LOC107050443 Uncharacterized protein, Gallus gallus

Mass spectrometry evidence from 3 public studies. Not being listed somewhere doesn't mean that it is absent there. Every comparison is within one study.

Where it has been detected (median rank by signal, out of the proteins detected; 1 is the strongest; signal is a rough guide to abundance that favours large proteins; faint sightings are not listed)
  bursa of Fabricius (Gallus gallus with Reticuloendotheliosis virus)	#2100 of 5600 (1 study)
  chondrogenic micromass culture	#4100 of 5900 (1 study)

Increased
  chondrogenic micromass cultures from chicken embryonic limb bud chondroprogenitor cells; day 15 vs day 1 of chondrogenic culture: 3.4-fold (n=3)
  chondrogenic micromass cultures from chicken embryonic limb bud chondroprogenitor cells; day 6 vs day 1 of chondrogenic culture: 2.7-fold (n=3)

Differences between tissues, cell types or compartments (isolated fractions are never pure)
  Gallus gallus embryo cells; migrasomes (collagen) vs cell body: 2.8-fold higher (n=3)
  Gallus gallus embryo cells; migrasomes (trypsin) vs cell body: 2.3-fold higher (n=2)